Danio rerio mrps26 (Small ribosomal subunit protein mS26)

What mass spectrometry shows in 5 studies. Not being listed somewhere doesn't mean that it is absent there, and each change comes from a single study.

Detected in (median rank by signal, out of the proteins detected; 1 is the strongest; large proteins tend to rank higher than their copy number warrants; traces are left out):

• embryo [no. 1700 of 3800 (1 study)]
• PAC2 cells [no. 2600 of 6400 (1 study)]
• ventricle [no. 2500 of 5000 (1 study)]
• liver [no. 2600 of 5200 (1 study)]
• atrium [no. 3200 of 5300 (1 study)]
• larval trunk [no. 3500 of 5700 (1 study)]

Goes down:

• day 28 (late stationary phase) vs day 4 (early exponential phase), in zebrafish PAC2 embryonic cell line cultured cells: 2× (n=3)
• day 18 (early stationary phase) vs day 7 (mid-exponential phase), in zebrafish PAC2 embryonic cell line cultured cells: 1.9× (n=3)